Probable 5-methyltetrahydropteroyltriglutamate--homocysteine methyltransferase (met26) in Schizosaccharomyces pombe

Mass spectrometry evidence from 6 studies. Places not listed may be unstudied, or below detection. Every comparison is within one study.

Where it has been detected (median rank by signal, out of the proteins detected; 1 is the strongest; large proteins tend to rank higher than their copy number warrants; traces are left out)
• cultured cells [#4 of 1800 (4 studies, 1 to 7)]

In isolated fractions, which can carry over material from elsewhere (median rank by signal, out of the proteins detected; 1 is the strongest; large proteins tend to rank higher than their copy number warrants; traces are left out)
• cultured cells, culture medium [#72 of 2800 (1 study)]

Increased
• phosphate starvation for 12 h vs phosphate-replete medium [culture medium of Schizosaccharomyces pombe cells grown in defined synthetic medium for 12 h]: 4.3x (n=3)

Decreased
• phosphate-free medium for 12 h vs before starvation [Schizosaccharomyces pombe whole-cell lysates]: 1.4x
• phosphate-free medium for 24 h vs before starvation [Schizosaccharomyces pombe whole-cell lysates]: 1.9x